ERGIC1 Endoplasmic reticulum-Golgi intermediate compartment protein in Equus caballus [A0A9L0SWB2]

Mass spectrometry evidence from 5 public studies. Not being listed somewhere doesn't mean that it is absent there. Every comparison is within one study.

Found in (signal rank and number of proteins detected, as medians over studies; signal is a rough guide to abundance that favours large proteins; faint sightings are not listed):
  superficial digital flexor tendon  no. 1300 of 4600 (1 study)
  common digital extensor tendon  no. 1200 of 3800 (1 study)
  deep digital flexor tendon  no. 1500 of 3900 (1 study)
  articular cartilage  no. 1500 of 3000 (1 study)
  endometrium  no. 1400 of 2000 (1 study)
  myofibroblasts  no. 1900 of 3200 (1 study)
  right atrium  no. 2900 of 4800 (1 study)
  left ventricle  no. 2900 of 4500 (1 study)
  right ventricle  no. 3000 of 4600 (1 study)